## Isoscoparin

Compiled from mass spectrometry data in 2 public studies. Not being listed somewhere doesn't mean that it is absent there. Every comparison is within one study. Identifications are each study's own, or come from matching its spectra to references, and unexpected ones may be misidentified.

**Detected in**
* plant tissue (Amorpha fruticosa): 1 study
* plant tissue (Arundina graminifolia): 1 study
* plant tissue (Bombax ceiba): 1 study
* plant tissue (Erythrina variegata): 1 study
* mixed tissues (Ficus carica): 1 study
* plant tissue (Laurus nobilis): 1 study
* plant tissue (Oenanthe javanica): 1 study
* plant tissue (Ormosia hosiei): 1 study
* several tissues (Osmanthus fragrans): 1 study
* plant tissue (Phyllostachys edulis): 1 study
* plant tissue (Pinellia ternata): 1 study
* plant tissue (Rhynchosia volubilis): 1 study
* plant tissue (Rostellularia procumbens): 1 study
* mixed tissues (Sagittaria trifolia): 1 study
* plant tissue (Tamarindus indica): 1 study
* several tissues (Triticum aestivum): 1 study
* grain (Triticum aestivum): 1 study
* plant tissue (Wisteria sinensis): 1 study